**TLN2, Talin 2 in Macaca mulatta**

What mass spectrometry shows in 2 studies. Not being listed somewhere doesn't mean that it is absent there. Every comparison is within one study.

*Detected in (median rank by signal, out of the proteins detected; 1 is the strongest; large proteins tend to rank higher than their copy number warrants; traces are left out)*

- aortic arch [no. 160 of 4800 (1 study)]
- carotid artery [no. 170 of 4500 (1 study)]
- spleen [no. 230 of 6400 (1 study)]
- femoral vein [no. 170 of 3300 (1 study)]
- uterus [no. 260 of 4800 (1 study)]
- lung [no. 350 of 6200 (1 study)]
- femoral artery [no. 270 of 3500 (1 study)]
- fallopian tube [no. 360 of 6400 (1 study)]
- ileocecum [no. 370 of 5300 (1 study)]
- cecum [no. 420 of 6500 (1 study)]
- stomach [no. 480 of 6600 (1 study)]
- duodenum [no. 630 of 5900 (1 study)]
- thymus [no. 850 of 6800 (1 study)]
- adrenal gland [no. 910 of 7100 (1 study)]
- liver [no. 790 of 4900 (1 study)]
- skin of back [no. 910 of 5300 (1 study)]
- thyroid gland [no. 900 of 5000 (1 study)]
- superior temporal gyrus [no. 1000 of 6000 (1 study)]
- ovary [no. 870 of 4400 (1 study)]
- frontal pole [no. 1000 of 6000 (1 study)]
- facial skin [no. 780 of 3400 (1 study)]
- kidney [no. 1100 of 5900 (1 study)]
- supramarginal gyrus [no. 1200 of 6200 (1 study)]
- heart [no. 860 of 3300 (1 study)]
- entorhinal cortex [no. 580 of 1300 (1 study)]
- pituitary gland [no. 1400 of 7200 (1 study)]
- hypothalamus [no. 1300 of 6100 (1 study)]
- hippocampus [no. 1500 of 5800 (1 study)]
- primary visual cortex [no. 720 of 1200 (1 study)]
- skeletal muscle [no. 1200 of 2000 (1 study)]
- pancreas [no. 2300 of 5300 (1 study)]